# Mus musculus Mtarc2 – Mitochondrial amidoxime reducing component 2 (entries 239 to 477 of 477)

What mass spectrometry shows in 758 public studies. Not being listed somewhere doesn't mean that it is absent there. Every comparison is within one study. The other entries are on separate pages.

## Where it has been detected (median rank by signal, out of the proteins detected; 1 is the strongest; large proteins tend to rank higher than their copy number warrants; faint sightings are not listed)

- granulosa cells  no. 1500 of 3200 (1 study)
- medial prefrontal cortex  no. 1300 of 2400 (1 study)
- spinal cord  no. 1500 of 3300 (3 studies, 1100 to 2000)
- podocytes  no. 1900 of 5500 (2 studies, 450 to 3400)
- NSC-34 cells  no. 2100 of 6300 (1 study)
- B16-F10 cells  no. 2300 of 7400 (1 study)
- Hoxb8-FL cells  no. 1400 of 2600 (1 study)
- BV-2 cells  no. 2100 of 6200 (3 studies, 1900 to 2800)
- immortalized macrophages  no. 1600 of 3400 (2 studies, 1300 to 1800)
- spinal cord neural stem cells  no. 2000 of 5400 (1 study)
- renal proximal tubule cells  no. 1200 of 2000 (1 study)
- Ba/F3 cells  no. 1900 of 4900 (3 studies, 1300 to 2400)
- cultured hippocampal neurons  no. 1900 of 4400 (1 study)
- Hoxb8-derived macrophages  no. 2000 of 5100 (2 studies, 1800 to 2200)
- embryo head  no. 2500 of 7400 (1 study)
- Neuro-2a cells  no. 2400 of 6900 (3 studies, 1100 to 3800)
- hippocampal CA pyramidal cell layer  no. 1800 of 3800 (1 study)
- lens  no. 1600 of 3100 (2 studies, 1100 to 2100)
- spermatogonia  no. 2200 of 5900 (2 studies, 1400 to 3100)
- neocortex  no. 2100 of 5100 (1 study)
- cytotoxic T cells  no. 2400 of 6600 (5 studies, 2100 to 3100)
- mast cells  no. 2400 of 6600 (1 study)
- small cell lung cancer cells  no. 2300 of 5700 (1 study)
- embryo  no. 2300 of 5400 (2 studies, 1400 to 3200)
- tail tendon  no. 1500 of 2300 (1 study)
- cortico-hippocampal neurons  no. 2000 of 3800 (1 study)
- CT26 cells  no. 1500 of 2100 (1 study)
- blood basophils  no. 2000 of 3700 (1 study)
- embryonic stem cells  no. 2300 of 5300 (18 studies, middle half 2000 to 2900)
- 2-cell embryo  no. 1500 of 2200 (1 study)
- iKras PDAC cells  no. 2300 of 5100 (1 study)
- natural killer cells  no. 2200 of 4600 (2 studies, 1300 to 3100)
- dentate gyrus granule cell layer  no. 2000 of 3700 (1 study)
- bone marrow neutrophils  no. 2000 of 3400 (1 study)
- alveolar macrophages  no. 2100 of 4000 (1 study)
- cancer-associated fibroblasts  no. 2500 of 5500 (1 study)
- pre-B cells  no. 1900 of 3000 (2 studies)
- rectus femoris muscle  no. 1800 of 2700 (1 study)
- hippocampal graft (Homo sapiens with Mus musculus)  no. 3000 of 7600 (1 study)
- posterior presomitic mesoderm  no. 3000 of 7400 (1 study)
- Hoxb8 progenitor cells  no. 2400 of 4800 (1 study)
- primary myoblasts  no. 2500 of 5000 (2 studies, 1900 to 3100)
- MIN6 cells  no. 2700 of 5600 (2 studies, 2100 to 3400)
- E0771 cells  no. 2800 of 6000 (1 study)
- CGR8 cells  no. 2900 of 6000 (1 study)
- cortical cultures  no. 2400 of 4200 (1 study)
- blood myeloid cells  no. 2900 of 6000 (1 study)
- anterior presomitic mesoderm  no. 3300 of 7500 (1 study)
- frontal cortex  no. 2800 of 5400 (2 studies, 1900 to 3700)
- oocytes  no. 2300 of 3700 (3 studies, 2100 to 2300)
- somites  no. 3400 of 7500 (1 study)
- spleen T cells  no. 2300 of 3300 (1 study)
- mammary xenograft tumor (Homo sapiens with Mus musculus)  no. 3700 of 8100 (1 study)
- lung neutrophils  no. 2600 of 3800 (1 study)
- full-grown oocytes  no. 2700 of 4200 (1 study)
- Pfa1 cells  no. 2700 of 4100 (1 study)
- cortical cultures (Mus musculus with Human alphaherpesvirus 1)  no. 2700 of 4100 (1 study)
- CLU177 cells  no. 2700 of 4100 (1 study)
- Hoxb8-derived neutrophils  no. 2700 of 3900 (1 study)
- calvarial osteoblasts  no. 3000 of 4800 (1 study)
- spermatocytes  no. 3700 of 7000 (1 study)
- midbrain  no. 3300 of 5100 (1 study)
- round spermatids  no. 3700 of 6100 (2 studies, 2600 to 4800)
- gastruloids  no. 3400 of 5000 (1 study)
- head  no. 3600 of 5800 (1 study)
- mini-oocytes  no. 3800 of 6000 (1 study)

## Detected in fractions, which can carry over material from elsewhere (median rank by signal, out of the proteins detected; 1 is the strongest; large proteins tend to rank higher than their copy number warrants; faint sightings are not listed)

- intestine, integral membranes  no. 61 of 1900 (1 study)
- liver, mitochondria  no. 74 of 1500 (8 studies, middle half 64 to 78)
- kidney, integral membranes  no. 90 of 1700 (1 study)
- brown adipocytes, mitochondria  no. 120 of 3200 (1 study)
- intestinal organoids, mitochondria  no. 130 of 2700 (1 study)
- hippocampus, autophagic vesicles  no. 120 of 1800 (1 study)
- striatum, synaptosomes  no. 300 of 7800 (1 study)
- prefrontal cortex, synaptic membranes  no. 200 of 3100 (1 study)
- liver, membranes  no. 210 of 3500 (1 study)
- primary hepatocytes, insoluble fraction  no. 190 of 2200 (1 study)
- spleen, integral membranes  no. 210 of 2200 (1 study)
- urinary bladder, integral membranes  no. 220 of 1800 (1 study)
- kidney, mitochondria  no. 170 of 1100 (2 studies, 160 to 190)
- liver, cytoplasm  no. 430 of 6600 (1 study)
- bone marrow, membranes  no. 510 of 8500 (1 study)
- brain microvessels, microvascular fragments  no. 540 of 9100 (1 study)
- blood plasma, extracellular vesicles  no. 250 of 1500 (1 study)
- hippocampus, synaptic membranes  no. 350 of 2900 (1 study)
- striatum, synaptic mitochondria  no. 220 of 1000 (1 study)
- cerebral cortex, synaptosomes  no. 600 of 6400 (2 studies, 430 to 770)
- brown adipose tissue, mitochondria  no. 260 of 1200 (5 studies, 140 to 570)
- kidney tubular epithelial cells, mitochondria  no. 280 of 1400 (1 study)
- striatum, synaptic membranes  no. 400 of 2700 (2 studies, 300 to 500)
- kidney, extracted fraction  no. 380 of 2300 (1 study)
- liver, nuclear extract  no. 640 of 6500 (1 study)
- heart left ventricle, soluble fraction  no. 590 of 5500 (1 study)
- brain, mitochondria  no. 400 of 2500 (2 studies, 290 to 520)
- cerebellum, synaptic membranes  no. 470 of 3000 (1 study)
- hippocampus, P2 membrane fraction  no. 460 of 2900 (1 study)
- lung, integral membranes  no. 420 of 2200 (1 study)
- retina, membranes  no. 580 of 4200 (1 study)
- skeletal muscle, integral membranes  no. 310 of 1100 (1 study)
- gonadal white adipocytes, culture medium  no. 780 of 6900 (1 study)
- heart, mitochondria  no. 380 of 1600 (2 studies, 350 to 420)
- tail tendon, soluble fraction  no. 500 of 2600 (1 study)
- retina photoreceptor segments, photoreceptor segments  no. 560 of 3000 (1 study)
- gastrocnemius muscle, soluble fraction  no. 670 of 4300 (1 study)
- hippocampus, synaptosomes  no. 570 of 3100 (5 studies, 460 to 790)
- adipocytes, extracellular vesicles  no. 440 of 1800 (1 study)
- forebrain, integral membranes  no. 500 of 1900 (1 study)
- mesothelial cells, membranes  no. 870 of 6000 (1 study)
- brain, membranes  no. 710 of 3900 (3 studies, 560 to 1100)
- synaptosomes  no. 630 of 3000 (1 study)
- brain, synaptosomes  no. 490 of 1800 (1 study)
- striatum synaptosomes, synaptosomes  no. 580 of 2500 (1 study)
- iKras PDAC cells, OOPS organic phase  no. 610 of 2800 (1 study)
- GT1-7 cells, mitochondria  no. 760 of 3400 (1 study)
- small intestinal epithelial cells, membranes  no. 1000 of 6400 (1 study)
- cerebral cortex, synaptoneurosomes  no. 980 of 5500 (2 studies, 560 to 1400)
- GT1-7 cells, light organelle pellet  no. 790 of 3500 (1 study)
- hepatic stellate cells, membranes  no. 880 of 3900 (1 study)
- pluripotent stem cells, chromatin  no. 1100 of 5600 (1 study)
- heart, membranes  no. 1000 of 3800 (2 studies, 680 to 1300)
- T-cell blasts, exosomes  no. 920 of 3100 (1 study)
- C2C12 cells, nucleus  no. 1300 of 5800 (1 study)
- liver, post-nuclear supernatant  no. 1100 of 3800 (1 study)
- kidney, nuclear extract  no. 1700 of 7200 (1 study)

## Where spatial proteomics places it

- mitochondrion  cortical neurons, primary neurons, liver, E14TG2a cells, RAW264.7 cells

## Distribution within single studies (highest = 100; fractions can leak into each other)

- liver mitochondria 100, kidney mitochondria 28, brown adipose tissue mitochondria 8, heart mitochondria 3
- podocytes 100, glomerular endothelial cells 35, mesangial cells 34
- kidney 100, liver 78, brain 22
- kidney 100, lung 8, spleen 3, thymus 3
- tendon 100, muscle-tendon junction 41, skeletal muscle 33
- microglia 100, cultured microglia 41, BV-2 cells 12
- liver 100, kidney 81, brain 19
- gonadal adipose tissue 100, subcutaneous white adipose tissue 74, kidney 69, liver 59, down to heart 20
- fractions of neural stem cells: nucleus 100, whole 93, cytosol 31
- fractions of 4T1 cells: 2800 g pellet 100, blebbisomes 40, large extracellular vesicles 23, motile vesicles 15, down to small extracellular vesicles 2

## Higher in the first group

- brain of C57BL/6J mice; 4 weeks vs 1 week of age: 2-fold (n=9)
- crude mitochondrial fraction from brown adipose tissue of adult mice; cold (6 °C) for 3 days vs thermoneutrality (30 °C): 1.6-fold (n=3)
- crude mitochondrial fraction from brown adipose tissue of adult mice; cold (6 °C) for 7 days vs thermoneutrality (30 °C): 2.2-fold (n=3)
- mouse embryonic fibroblasts and early iPSC colonies during reprogramming with Yamanaka factors; CYLD-deficient vs wild-type, day 3 of reprogramming: 1.9-fold (n=3)
- mouse embryonic fibroblasts and early iPSC colonies during reprogramming with Yamanaka factors; day 3 vs day 0 of reprogramming, wild-type: 3-fold (n=3)
- mouse embryonic fibroblasts and early iPSC colonies during reprogramming with Yamanaka factors; day 3 vs day 0 of reprogramming, CYLD-deficient: 4.1-fold (n=3)
- 46C mouse embryonic stem cells; 2i + LIF medium vs serum + LIF medium: 3.7-fold (n=2)
- mouse EPP2 pancreatic cancer cells with doxycycline-induced Cas9; Ctu1 knockout vs control, both with 50 nM rapamycin: 1.6-fold (n=5)
- mouse EPP2 pancreatic cancer cells with doxycycline-induced Cas9; 50 nM rapamycin (40 h) vs DMSO in Ctu1 knockout cells: 1.5-fold (n=5)
- mini-gut organoids grown from mouse Lgr5+ intestinal stem cells in Matrigel; differentiated enterocyte-like state (Wnt inhibition with IWP-2) vs crypt-like state (Wnt stimulation with CHIR99021): 4.9-fold (n=3)
- mini-gut organoids grown in Matrigel from mouse Lgr5+ intestinal stem cells; differentiated (Wnt inhibition, IWP-2) vs crypt-like (Wnt stimulation, CHIR99021): 4.9-fold (n=3)
- kidney of C57BL/6J mice; 4 weeks vs 1 week of age: 2.9-fold (n=10)
- quiescent primary lung fibroblasts from mice, grown to confluence in culture; 450 mOsm/l medium vs 350 mOsm/l control, both at 37 °C: 1.4-fold (n=2)
- quiescent primary lung fibroblasts from mice, grown to confluence in culture; 32 °C vs 37 °C, both in 350 mOsm/l medium: 1.4-fold (n=2)
- mouse embryonic fibroblast (MEF) cells; osmotic stress (sucrose 450 mosm/L, 24 h) vs control medium, both mock transfected: 1.6-fold (n=5)
- primary hepatocytes isolated from liver of adult male C57BL/6NTac mice and 2D-cultured vs liver of adult male C57BL/6NTac mice; 24 h 2D culture of primary hepatocytes vs whole liver: 3.4-fold (n=8)
- subcutaneous white adipose tissue of male C57BL/6J mice; cold (5 °C) vs thermoneutral (30 °C), 3 weeks: 1.8-fold (n=5)

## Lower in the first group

- 3T3-L1 adipocytes differentiated in culture; Lactobacillus reuteri lysate vs untreated, day 8 of differentiation: 1.9-fold (n=4)
- mouse 661W photoreceptor-derived cells; 50 uM H2O2 for 12 h vs untreated: 1.3-fold (n=3)
- adipocyte-derived extracellular vesicles from epididymal white adipose tissue of male C57BL/6J mice, isolated by ultracentrifugation; obese vs lean mice, ultracentrifugation-isolated AdEVs: 1.8-fold (n=4)
- aorta of Ldlr-deficient mice; high-fat diet vs regular chow diet, 3 months: 1.6-fold (n=4)
- primary B cells from mouse lymph nodes, activated in culture; LPS + IL-4 stimulation vs naive: 1.9-fold (n=3)
- primary B cells from mouse lymph nodes; activated vs naive: 2-fold (n=3)
- CD19+ B cells sorted from lymph nodes of adult C57BL/6 mice; LPS and IL-4 (24 h) vs naive: 1.6-fold (n=3)
- B cells purified from lymph nodes of adult C57BL/6 mice; anti-CD40 (40 h) vs naive: 1.7-fold (n=3)
- B cells purified from lymph nodes of adult C57BL/6 mice; anti-CD40 + IL-4 (40 h) vs naive: 1.7-fold (n=3)
- B cells purified from lymph nodes of adult C57BL/6 mice; anti-IgM (40 h) vs naive: 1.8-fold (n=3)
- B cells purified from lymph nodes of adult C57BL/6 mice; anti-IgM + anti-CD40 (40 h) vs naive: 1.7-fold (n=3); this study has 2 more such comparisons
- CD8+ T cells from wild-type mice; CD3/CD28 stimulation for 48 h vs not stimulated, Foxk1 knockout: 2.5-fold (n=4)
- EpCAM+ colonic epithelial cells sorted from distal colon of C57BL/6 mice; wild-type C. rodentium-attached cells (6 dpi) vs uninfected: 1.8-fold (n=3)
- EpCAM+ colonic epithelial cells sorted from distal colon of C57BL/6 mice; CRM12 C. rodentium-attached cells (6 dpi) vs uninfected: 1.6-fold (n=3)
- in vitro activated cytotoxic T lymphocytes from mouse, maintained in IL-2; Usp30 knockout vs wild type, IL-2 maintained: 4.1-fold (n=4)
- in vitro activated cytotoxic T lymphocytes from mouse, maintained in IL-2; Usp30 knockout vs wild type, both restimulated with anti-CD3 for 4.5 h: 3.6-fold (n=4)
- in vitro activated cytotoxic T lymphocytes from mouse, maintained in IL-2; Usp30 knockout vs wild type, both restimulated with anti-CD3 for 4.5 h plus cycloheximide: 5.4-fold (n=4)
- in vitro activated cytotoxic T lymphocytes from mouse, maintained in IL-2; cycloheximide vs none, during 4.5 h anti-CD3 restimulation, Usp30 knockout: 1.5-fold (n=4)
- mouse embryonic stem cells (E14TG2a) differentiated towards epiblast-like cells; 24 h of epiblast-like cell induction vs untreated: 1.7-fold (n=4)
- mouse embryonic stem cells (E14TG2a) differentiated towards epiblast-like cells; 48 h of epiblast-like cell induction vs untreated: 6.1-fold (n=4)
- mouse embryonic stem cells (E14TG2a) differentiated towards epiblast-like cells; 72 h of epiblast-like cell induction vs untreated: 5.4-fold (n=4)
- mouse E14Tg2a embryonic stem cells; serum/LIF steady state vs 2iL ground state: 5.5-fold (n=3)
- mouse E14Tg2a embryonic stem cells; epiblast-like stem cells (72 h) vs 2iL ground state: 7.7-fold (n=3)
- mouse E14Tg2a embryonic stem cells; 2iL to serum/LIF for 1 day vs 2iL: 2.4-fold (n=3)
- mouse E14Tg2a embryonic stem cells; 2iL to serum/LIF for 3 days vs 2iL: 6.6-fold (n=3)
- mouse E14Tg2a embryonic stem cells; 2iL to serum/LIF for 7 days vs 2iL: 5.7-fold (n=3)
- epiblast-like cells differentiated for 48 h from mouse J1 embryonic stem cells vs naive mouse J1 embryonic stem cells cultured in 2i/LIF; epiblast-like cells (48 h differentiation) vs naive embryonic stem cells, both wild type: 3.9-fold (n=3)
- Percoll-purified mitochondria from hearts of mice; Mterf4 knockout vs control: 1.9-fold (n=4)
- mouse Hepa1-6 hepatoma cells; 6-AN/Cys@ZIF-8 (24 h) vs untreated: 2.6-fold (n=4)
- immortalized mouse macrophages (wild type); LPS (24 h) vs untreated: 1.7-fold (n=3)
- intestinal epithelial cells isolated from the colon of mice; wild-type Citrobacter rodentium infection vs uninfected: 1.5-fold (n=2)
- kidney of adult mice; unilateral ureteral obstruction vs sham operation: 3.1-fold (n=5)
- whole lenses of postnatal day 30 C57BL/6J mice vs whole lenses of postnatal day 1 C57BL/6J mice; postnatal day 30 vs postnatal day 1, wild type: 1.6-fold (n=3)
- liver of C57BL/6N-background mice; Apc/Smad4 intestinal cancer cachexia vs wild-type littermates, males: 1.3-fold (n=2)
- liver of BALB/c nude mice; SEKI melanoma xenograft cachexia vs tumour-free controls, females: 1.5-fold (n=2)
- liver of BALB/c nude mice; SEKI melanoma xenograft cachexia vs tumour-free controls, males: 1.4-fold (n=2)
- peptidisc membrane protein library from liver of mice; high-fat diet with ethanol in drinking water vs untreated: 1.6-fold (n=3)
- cytoplasmic fraction of livers from 3-month-old C57BL/6 mice; hepatocyte-specific Atg7 knockout vs control: 1.9-fold
- mouse MBEC4 brain microvascular endothelial cells; low arginine vs normal arginine medium, both with DMSO: 1.7-fold (n=3)
- mouse MBEC4 brain microvascular endothelial cells; low arginine vs normal arginine medium, both with GCN2iB: 1.6-fold (n=3)
- oocyte-like cells (mini-oocytes) induced in culture from mouse embryonic stem cells vs fully grown oocytes collected from ovaries of mice; 4F mini-oocytes (day 21) vs in vivo fully grown oocytes: 2.1-fold (n=3)
- purified monocytic myeloid-derived suppressor cells differentiated ex vivo from bone marrow of C57BL/6 mice vs ex vivo differentiated bone marrow-derived myeloid cells of C57BL/6 mice cultured in B16F0-MCSF conditioned medium; monocytic MDSC vs TAM: 9.1-fold (n=3)
- naive CD4+ T cells purified from spleens of mice; 24 h activation with anti-CD3/CD28 vs resting, young mice: 1.7-fold (n=3)
- mouse NIH/3T3 fibroblasts; cycloheximide vs control: 1.5-fold (n=4)
- oocytes isolated from mouse ovaries; postnatal day 5 vs day 2: 1.5-fold (n=6)
- laser-microdissected type I fibers of soleus and tibialis anterior muscle from mice; homozygous R349P desmin knock-in vs wild type, type I fibers: 3.3-fold (n=3)
- flow-sorted splenic CD4+ T cells from Plasmodium chabaudi-infected mice at day 6 of infection; activated (CD11a-positive) vs control (CD11a-negative) CD4+ T cells, in wild-type mice: 2-fold (n=3)
- flow-sorted splenic CD4+ T cells from Plasmodium chabaudi-infected mice at day 6 of infection; activated (CD11a-positive) vs control (CD11a-negative) CD4+ T cells, in P2rx7 knockout mice: 1.9-fold (n=3)
- superior mesenteric artery of 14-week-old mice; smooth muscle-specific LRP1 knockout vs wild type: 1.7-fold (n=4)
- visceral white adipose tissue of adult male C57BL/6 mice; high-fat diet vs control diet: 1.9-fold (n=6)

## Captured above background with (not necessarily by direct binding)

- streptavidin pull-downs of biotinylated proteins from isolated cortical blood vessels of adult mice with astrocyte-specific AAV expression; astrocyte TurboID endfoot pull-down vs tdTomato control pull-down, both LPS-injected: quantified only in TurboID LPS (n=3)
- GST pull-downs from nuclear extracts of livers of adult male C57BL/6N mice; GST-Zfp697 pull-down vs GST alone: quantified only in GST-Zfp697 (n=3)
- sciatic nerve axoplasm of mice, pulled down with biotinylated RNA; B2 SINE 5' fragment RNA pull-down vs biotin-only pull-down: 2.8-fold (n=3)
- sciatic nerve axoplasm of mice, pulled down with biotinylated RNA; B2 SINE 3' fragment RNA pull-down vs biotin-only pull-down: 2.3-fold (n=3)

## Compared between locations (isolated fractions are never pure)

- extracellular vesicles from mouse 4T1 breast cancer cells; MoVes vs small EVs: 10-fold higher (n=3)
- extracellular vesicles from mouse 4T1 breast cancer cells; MoVes vs large EVs: 1.7-fold lower (n=3)
- Mus musculus; brain capillary fraction vs whole brain lysate: 4.2-fold higher (n=4)
- Mus musculus; isolated brain endothelial cells vs full brain tissue: 2.6-fold higher (n=4)
- Mus musculus; GFP-positive interneurons vs GFP-negative cells, both from sham mice: 2.2-fold lower (n=6)
- Mus musculus; GFP-positive interneurons vs GFP-negative cells, both sham: 2-fold lower (n=6)
- FACS-sorted cells from mouse embryonic stem cell-derived gastruloids; RFP-positive vs reporter-negative cells: 2.2-fold higher (n=3)
- Mus musculus mitochondria; heart vs brown adipose tissue: 2.4-fold lower (n=5)
- Mus musculus mitochondria; heart vs skeletal muscle mitochondria, fed: 4-fold lower (n=5)
- Mus musculus mitochondria; kidney vs liver: 3.5-fold lower (n=5)
- Mus musculus; kidney vs brain: 4.4-fold higher (n=2)
- Mus musculus; kidney vs brain: 4.2-fold higher (n=2)
- Mus musculus nuclear extract; kidney vs liver, ZT4: 3.4-fold lower (n=3)
- Mus musculus nuclear extract; kidney vs liver, ZT7: 1.7-fold lower (n=3)
- Mus musculus mitochondria; liver vs heart: 33-fold higher (n=5)
- hepatocytes sorted by CD73 and E-cadherin from mouse liver; lobule layer 8 vs lobule layer 1: 3.1-fold lower (n=5)
- Mus musculus; liver vs brain: 3.5-fold higher (n=2)
- Mus musculus; liver vs brain: 5.2-fold higher (n=2)
- Mus musculus; lung vs kidney: 14-fold lower (n=3)
- Mus musculus membranes; lung vs liver: 3.2-fold lower (n=3)
- Mus musculus nuclear extract; lung vs liver, ZT7: 5.1-fold lower (n=3)
- Mus musculus nuclear extract; lung vs liver, ZT10: 11-fold lower (n=3)
- mouse neural stem cells; nucleus vs cytosol: 2.6-fold higher (n=4)
- Mus musculus; podocytes vs endothelial cells: 2.8-fold higher (n=5)
- Mus musculus; outer nuclear layer vs photoreceptor segments, in control mice: 3.7-fold lower (n=6)
- myosin-heavy-chain-immunolabeled, laser-microdissected skeletal muscle fibers from soleus and tibialis anterior of wild-type mice; type IIb vs type I fibers: 7.3-fold lower (n=15)
- myosin-heavy-chain-immunolabeled, laser-microdissected skeletal muscle fibers from soleus and tibialis anterior of wild-type mice; type IIx vs type I fibers: 12-fold lower (n=13)
- Mus musculus; epithelial cell-enriched fraction vs whole jejunum tissue: 1.8-fold higher (n=9)
- Mus musculus T-cell blasts; TIS vs parental cell lysate: 1.6-fold higher (n=3)
- Mus musculus T-cell blasts; exosomes vs parental cell lysate: 3.6-fold higher (n=3)
- Mus musculus T-cell blasts; CD8+ vs CD4+ T-cell blast lysate: 2.1-fold lower (n=3)
- Mus musculus; telencephalon vs cerebellum: 1.3-fold lower (n=4)
- soleus muscle of mice, dissected into parts; tendon vs central muscle: 3.1-fold higher (n=4)
- soleus muscle of mice, dissected into parts; tendon vs muscle-tendon junction: 2.2-fold higher (n=4)